== GDSL esterase/lipase At1g28670 (At1g28670), Arabidopsis thaliana [Q38894] ==

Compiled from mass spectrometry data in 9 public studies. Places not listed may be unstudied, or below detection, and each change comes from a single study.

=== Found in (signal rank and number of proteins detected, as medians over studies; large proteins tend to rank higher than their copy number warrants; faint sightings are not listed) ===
* whole plant; #2900 of 7700 (2 studies, 2700 to 3100)
* seedling; #3000 of 6100 (3 studies, 2700 to 3200)
* shoot; #3300 of 6100 (2 studies, 3100 to 3600)

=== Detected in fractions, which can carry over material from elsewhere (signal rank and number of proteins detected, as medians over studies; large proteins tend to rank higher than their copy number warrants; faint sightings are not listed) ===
* hypocotyl, cytosol; #620 of 2900 (1 study)

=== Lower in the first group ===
* ciaf1-1 mutant vs wild type Col-0, in leaves of mature rosette of Arabidopsis thaliana: 1.5-fold (n=2)
* 96 h white light vs 0 h (etiolated), in whole seedlings of Arabidopsis thaliana Col-0 grown 3 days in the dark: 1.8-fold (n=3)
* nitrogen starvation vs control with nitrogen, in atg5 knockout, in Arabidopsis thaliana plants: 1.8-fold (n=4)
* nitrogen starvation vs control with nitrogen, in atg7 knockout, in Arabidopsis thaliana plants: 1.7-fold (n=4)
* nitrogen starvation vs control with nitrogen, in atg8 nine-gene mutant, in Arabidopsis thaliana plants: 1.5-fold (n=4)